Arabidopsis thaliana ASMT (Acetylserotonin O-methyltransferase)

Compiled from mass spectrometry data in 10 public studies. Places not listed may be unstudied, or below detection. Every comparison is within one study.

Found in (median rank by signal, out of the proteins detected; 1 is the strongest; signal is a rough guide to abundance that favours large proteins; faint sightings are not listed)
• root — rank 2200 of 6200 (4 studies, 2000 to 3000)
• seedling — rank 2900 of 5800 (1 study)
• seed — rank 3800 of 7800 (1 study)

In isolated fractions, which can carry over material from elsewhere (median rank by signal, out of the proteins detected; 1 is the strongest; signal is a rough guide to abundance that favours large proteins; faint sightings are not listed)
• hypocotyl, cytosol — rank 470 of 2900 (1 study)

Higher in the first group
• Cvi-0 vs Col-0, imbibed seeds, polysomal fraction [seeds of Arabidopsis thaliana accession Cvi-0 vs seeds of Arabidopsis thaliana accession Col-0]: 3.1x (n=3)
• nitrogen starvation vs control with nitrogen [Arabidopsis thaliana Col-0 plants]: 10x (n=4)
• nitrogen starvation vs control with nitrogen, in atg5 knockout [Arabidopsis thaliana plants]: quantified only in atg5 N starvation (n=4)
• nitrogen starvation vs control with nitrogen, in atg7 knockout [Arabidopsis thaliana plants]: 16x (n=4)
• nitrogen starvation vs control with nitrogen, in atg8 nine-gene mutant [Arabidopsis thaliana plants]: 9.9x (n=4)

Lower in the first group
• 10 mM KNO3 vs 1 mM KNO3, in Col-0 wild type [roots of 11-day-old Arabidopsis thaliana seedlings]: 2x (n=4)
• imbibed (48 h) vs after-ripened seeds, monosomal fraction [seeds of Arabidopsis thaliana accession Col-0]: 3.2x (n=3)
• imbibed (48 h) vs freshly harvested seeds, polysomal fraction [seeds of Arabidopsis thaliana accession Col-0]: 3x (n=3)
• imbibed (48 h) vs after-ripened seeds, monosomal fraction [seeds of Arabidopsis thaliana accession Cvi-0]: 2x (n=3)
• 24 h white light vs 0 h (etiolated) [whole seedlings of Arabidopsis thaliana Col-0 grown 3 days in the dark]: 3.4x (n=3)
• 48 h white light vs 0 h (etiolated) [whole seedlings of Arabidopsis thaliana Col-0 grown 3 days in the dark]: 3.9x (n=3)
• 72 h white light vs 0 h (etiolated) [whole seedlings of Arabidopsis thaliana Col-0 grown 3 days in the dark]: 8.2x (n=3)
• 96 h white light vs 0 h (etiolated) [whole seedlings of Arabidopsis thaliana Col-0 grown 3 days in the dark]: 7.9x (n=3)